dnc-1 – Dynactin subunit 1, Caenorhabditis elegans

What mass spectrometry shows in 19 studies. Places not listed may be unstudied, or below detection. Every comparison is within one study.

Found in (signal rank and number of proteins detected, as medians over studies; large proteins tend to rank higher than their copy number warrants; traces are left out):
• young adult  rank 750 of 5200 (2 studies, 500 to 1000)
• whole animal  rank 1300 of 5000 (3 studies, 1000 to 1500)
• whole organism  rank 1200 of 4100 (6 studies, 660 to 1900)
• gonad  rank 1100 of 2700 (1 study)
• larva  rank 1300 of 3300 (1 study)
• dauer larva  rank 1300 of 3100 (1 study)
• whole body  rank 1900 of 5100 (4 studies, 1600 to 2200)

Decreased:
• soluble fraction of lysate from non-synchronized hsp-17 deletion Caenorhabditis elegans heated at 37 °C; added Hsp17 vs no added chaperone: 4.4x (n=4)
• soluble fraction of lysate from non-synchronized hsp-17 deletion Caenorhabditis elegans heated at 37 °C; added Sip1 vs no added chaperone: 4.1x (n=4)
• whole adult C. elegans worms; day 5 vs day 1 of adulthood, wild type: 1.7x (n=4)

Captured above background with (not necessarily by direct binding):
• immunoprecipitates from wild-type Caenorhabditis elegans at day 5 of adulthood; anti-Lys48-linked polyubiquitin IP vs anti-FLAG control IP: quantified only in K48 polyUb IP (n=3)
• antiserum co-immunoprecipitations from lysate of mixed-stage Caenorhabditis elegans worms; Sip1 pull-down vs pre-immune serum control, at 20 °C: 3.3x (n=3)
• antiserum co-immunoprecipitations from lysate of mixed-stage Caenorhabditis elegans worms; Hsp16.2 pull-down vs pre-immune serum control, at 20 °C: 4.2x (n=3)
• antiserum co-immunoprecipitations from lysate of mixed-stage Caenorhabditis elegans worms; Sip1 pull-down vs pre-immune serum control, at 37 °C: 5.4x (n=3)
• antiserum co-immunoprecipitations from lysate of mixed-stage Caenorhabditis elegans worms; Hsp16.2 pull-down vs pre-immune serum control, at 37 °C: 6.3x (n=3)
• TurboID proximity-labelling pull-downs from adult Caenorhabditis elegans; TurboID::NPP-14 pull-down vs TurboID::PIE-1 3'UTR control: 2.7x (n=3)

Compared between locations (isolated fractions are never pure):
• Caenorhabditis elegans; gonad vs intestine: 6.2x higher (n=3)